Mus musculus Acsbg1 – Long-chain-fatty-acid--CoA ligase ACSBG1 [Q99PU5]

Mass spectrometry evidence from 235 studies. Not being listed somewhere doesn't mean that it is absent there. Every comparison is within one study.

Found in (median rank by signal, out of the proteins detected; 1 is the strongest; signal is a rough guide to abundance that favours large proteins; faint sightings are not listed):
suprachiasmatic nucleus [no. 83 of 1500 (1 study)]
testis [no. 180 of 5200 (9 studies, middle half 130 to 270)]
cortical astrocytes [no. 160 of 3900 (2 studies, 120 to 200)]
neural stem cells [no. 230 of 4000 (3 studies, 140 to 4600)]
cortico-hippocampal neurons [no. 230 of 3800 (1 study)]
hippocampal slice culture [no. 180 of 1800 (1 study)]
mixed forebrain culture [no. 290 of 3300 (1 study)]
astrocytes [no. 420 of 6800 (2 studies, 260 to 590)]
ventral tegmental area [no. 300 of 3200 (1 study)]
ovary [no. 560 of 6900 (2 studies, 150 to 980)]
cortical cultures [no. 440 of 4200 (1 study)]
cerebellum [no. 410 of 3500 (12 studies, middle half 370 to 610)]
thalamus [no. 540 of 5200 (2 studies, 520 to 560)]
cortical cultures (Mus musculus with Human alphaherpesvirus 1) [no. 500 of 4100 (1 study)]
spinal cord [no. 460 of 3300 (6 studies, 310 to 680)]
brainstem [no. 590 of 5000 (2 studies, 520 to 660)]
prefrontal cortex [no. 640 of 5600 (4 studies, 360 to 1200)]
spinal cord neural stem cells [no. 660 of 5400 (1 study)]
forebrain [no. 660 of 4700 (2 studies, 420 to 910)]
olfactory bulb [no. 620 of 3600 (3 studies, 270 to 1400)]
cerebral cortex [no. 730 of 4800 (14 studies, middle half 520 to 950)]
brain [no. 720 of 4400 (45 studies, middle half 500 to 960)]
orthotopic ovarian tumor [no. 340 of 930 (1 study)]
dentate gyrus [no. 700 of 3800 (2 studies, 390 to 1000)]
hippocampal neurons [no. 1000 of 7300 (2 studies, 840 to 1200)]
ventral mesencephalon [no. 450 of 1500 (1 study)]
Purkinje cells [no. 610 of 2600 (1 study)]
spinal cord stem cell cultures [no. 860 of 4900 (1 study)]
nucleus accumbens [no. 540 of 1900 (3 studies, 520 to 550)]
midbrain [no. 890 of 5100 (1 study)]
dorsal root ganglion [no. 1100 of 7900 (3 studies, 1000 to 1200)]
hippocampus [no. 840 of 4200 (44 studies, middle half 620 to 1100)]
medial forebrain bundle [no. 500 of 1500 (1 study)]
cortex [no. 770 of 3400 (4 studies, 630 to 1300)]
corpus callosum [no. 950 of 5100 (2 studies, 720 to 1200)]
hypothalamus [no. 840 of 3900 (9 studies, middle half 660 to 930)]
striatum [no. 1000 of 5100 (9 studies, middle half 730 to 1100)]
cortical GFP-negative cells [no. 930 of 3900 (2 studies, 910 to 960)]
caudate putamen [no. 630 of 1500 (1 study)]
frontal cortex [no. 1300 of 5400 (2 studies, 820 to 1800)]
hippocampal graft (Homo sapiens with Mus musculus) [no. 1800 of 7600 (1 study)]
granulosa cells [no. 1200 of 3200 (1 study)]
motor cortex [no. 1000 of 2100 (1 study)]
paw skin [no. 1900 of 6900 (2 studies, 1300 to 2500)]
hippocampal CA pyramidal cell layer [no. 1400 of 3800 (1 study)]
medial prefrontal cortex [no. 1200 of 2400 (1 study)]
cortical neurons [no. 1700 of 4900 (5 studies, 1200 to 3000)]
spermatogonia [no. 2100 of 7300 (1 study)]
forebrain excitatory neurons [no. 1800 of 4700 (1 study)]
oocytes [no. 1200 of 2000 (1 study)]
ear dermis [no. 1200 of 2000 (1 study)]
dentate gyrus granule cell layer [no. 1700 of 3700 (1 study)]
cerebral microvessels [no. 1400 of 2300 (1 study)]
neural progenitor cells [no. 1500 of 2400 (1 study)]
brain endothelial cells [no. 2200 of 4900 (4 studies, 1600 to 3200)]
circle of Willis [no. 2000 of 4000 (1 study)]
peripheral nerve [no. 1800 of 2900 (1 study)]
round spermatids [no. 2700 of 6100 (2 studies, 1700 to 3700)]
spermatocytes [no. 3100 of 7000 (1 study)]
inhibitory forebrain neurons [no. 2300 of 3800 (1 study)]
cortical neurons (Mus musculus with West Nile virus) [no. 2700 of 4800 (1 study)]
cancer-associated fibroblasts [no. 3400 of 5500 (1 study)]
primary neurons [no. 4600 of 9200 (1 study)]
microglia [no. 4600 of 7200 (4 studies, 2400 to 5500)]
pancreatic cancer cells [no. 4700 of 7100 (1 study)]
subcutaneous adipose tissue [no. 5800 of 8700 (1 study)]

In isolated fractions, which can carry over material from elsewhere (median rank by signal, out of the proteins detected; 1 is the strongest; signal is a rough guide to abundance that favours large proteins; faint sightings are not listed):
brain, synaptic vesicles [no. 180 of 3100 (1 study)]
brain, membranes [no. 260 of 3900 (3 studies, 230 to 750)]
cerebellum, synaptic membranes [no. 250 of 3000 (1 study)]
hippocampus, FACS-sorted mossy fiber synaptosomes [no. 260 of 2400 (1 study)]
testis, 80S ribosomes [no. 200 of 1400 (1 study)]
striatum, synaptosomes [no. 500 of 7800 (1 study)]
cerebral cortex, synaptoneurosomes [no. 420 of 5500 (2 studies, 280 to 570)]
brain, synaptoneurosomes [no. 410 of 4300 (1 study)]
B16-F1R2 cells, extracellular vesicles [no. 360 of 1500 (1 study)]
inferior colliculus, synaptosome-enriched P2 fraction [no. 640 of 4700 (1 study)]
cerebral cortex, synaptosomes [no. 770 of 6400 (2 studies, 400 to 1100)]
astrocytes, culture medium [no. 570 of 3400 (1 study)]
synaptosomes [no. 540 of 3000 (1 study)]
forebrain, integral membranes [no. 450 of 1900 (1 study)]
brain, mitochondria [no. 500 of 2400 (3 studies, 330 to 660)]
striatum synaptosomes, synaptosomes [no. 530 of 2500 (1 study)]
cortical neurons, membranes [no. 520 of 1900 (1 study)]
hippocampus, synaptosomes [no. 840 of 5000 (3 studies, 420 to 1300)]
brain, extracellular vesicles [no. 740 of 3700 (1 study)]
spinal cord, insoluble fraction [no. 800 of 3800 (1 study)]
hippocampus, P2 membrane fraction [no. 800 of 2900 (1 study)]
hippocampus, cytosol [no. 1400 of 7800 (1 study)]
cerebral cortex, cytosol [no. 1800 of 8200 (1 study)]
brain microvessels, microvascular fragments [no. 2100 of 9100 (1 study)]

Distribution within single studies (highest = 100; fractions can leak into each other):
brain 100, liver 20, kidney 16
microglia 100
brain 100, liver 15, kidney 13
brain 100, gonadal adipose tissue 7, large intestine 7, stomach 7, down to subcutaneous white adipose tissue 5
dorsal spinal cord 100, dorsal root ganglion 49, paw skin 34, sciatic nerve 4
cerebellum 100, tectum 47, striatum 42, olfactory bulb 40, down to hippocampus 28

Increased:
Compound 27 Elovl1 inhibitor (5 days) vs vehicle, in cytoplasmic fraction of bone marrow cells from INR leukemic mice co-cultured with bone marrow endothelial cells: 2.4× (n=3)
Compound 27 Elovl1 inhibitor (7 days) vs vehicle, in membrane fraction of bone marrow cells from INR leukemic mice co-cultured with bone marrow endothelial cells: 2.5× (n=3)
4 weeks vs 1 week of age, in brain of C57BL/6J mice: 2.3× (n=9)
lysolecithin lesion at 14 dpi vs no injection, in corpus callosum of mice: 1.5× (n=5)
EGF + bFGF vs bFGF alone (10-day culture), in astrocytes cultured from postnatal cerebral cortex of C57BL/6J mice: 1.5× (n=4)
oxaliplatin (50 uM, 48 h) vs vehicle, in cultured dorsal root ganglion explants of adult wild-type mice: 1.6× (n=4)
oxaliplatin (25 uM, 48 h) vs vehicle, in cultured dorsal root ganglion explants of adult wild-type mice: 1.5× (n=4)
APP NL-G-F knock-in vs wild type, 12 months old, in CD11b-positive microglia isolated from cerebrum of mice: 2.9× (n=3)
P0 vs E17, in neocortex lysate of CD-1 mice: 3.4× (n=3)
round spermatids vs late diplotene spermatocytes, in sorted male germ cells from mouse testis: 7.3× (n=3)
old vs young, in back skin of mice: 1.3× (n=4)
early diplotene vs late pachytene spermatocytes, in sorted male germ cells from mouse testis: 5.3× (n=3)
Mov10l1 conditional knockout vs littermate control, in testes of adult mice: 1.8× (n=5)

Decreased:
Ndufs4 knockout vs non-targeting control, in allograft tumors of mouse melanoma cells grown in C57BL/6 mice: 1.4× (n=4)
4F mini-oocytes (day 21) vs in vivo fully grown oocytes, in oocyte-like cells (mini-oocytes) induced in culture from mouse embryonic stem cells vs fully grown oocytes collected from ovaries of mice: quantified only in In vivo oocytes (n=3)
8F mini-oocytes (day 21) vs in vivo fully grown oocytes, in oocyte-like cells (mini-oocytes) induced in culture from mouse embryonic stem cells vs fully grown oocytes collected from ovaries of mice: quantified only in In vivo oocytes (n=3)
imiquimod with vehicle gel vs vehicle gel only, in back skin of adult mice: 1.9× (n=6)
zygotene vs leptotene spermatocytes, in sorted male germ cells from mouse testis: 1.5× (n=3)

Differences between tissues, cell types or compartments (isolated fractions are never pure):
pericentric heterochromatin vs whole nuclei, brain, in Mus musculus brain: quantified only in brain nuclei (n=3)
brain capillary fraction vs whole brain lysate, in Mus musculus: 5.7× lower (n=4)
isolated brain endothelial cells vs full brain tissue, in Mus musculus: 3× lower (n=4)
cerebellum vs hippocampus, males, in Mus musculus synaptic membranes: 3.7× higher (n=4)
cerebellum vs frontal cortex, in Mus musculus: 3.1× higher (n=8)
GFP-positive interneurons vs GFP-negative cells, both from sham mice, in Mus musculus: 5.2× lower (n=6)
GFP-positive interneurons vs GFP-negative cells, both sham, in Mus musculus: 6.1× lower (n=6)
dorsal spinal cord vs dorsal root ganglia, in Mus musculus: 2.1× higher (n=6)
kidney vs brain, in Mus musculus: 6.5× lower (n=2)
kidney vs brain, in Mus musculus: 7.6× lower (n=2)
liver vs brain, in Mus musculus: 5× lower (n=2)
liver vs brain, in Mus musculus: 6.8× lower (n=2)
lung vs liver, in Mus musculus membranes: 250× higher (n=3)

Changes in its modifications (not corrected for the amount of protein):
S38 phosphorylation (Q99PU5): pilocarpine-induced status epilepticus vs mock treatment, both 4 h after, diazepam given to both, in hippocampus of adult male C57BL/6N mice: 1.9× higher (n=4)
S38 phosphorylation (Q99PU5): pilocarpine-induced status epilepticus vs mock treatment, both 24 h after, diazepam given to both, in hippocampus of adult male C57BL/6N mice: 2.2× higher (n=4)
S70 phosphorylation (Q99PU5): pilocarpine-induced status epilepticus vs mock treatment, both 4 h after, diazepam given to both, in hippocampus of adult male C57BL/6N mice: 1.5× higher (n=4)
S70 phosphorylation (Q99PU5): pilocarpine-induced status epilepticus vs mock treatment, both 24 h after, diazepam given to both, in hippocampus of adult male C57BL/6N mice: 1.4× higher (n=4)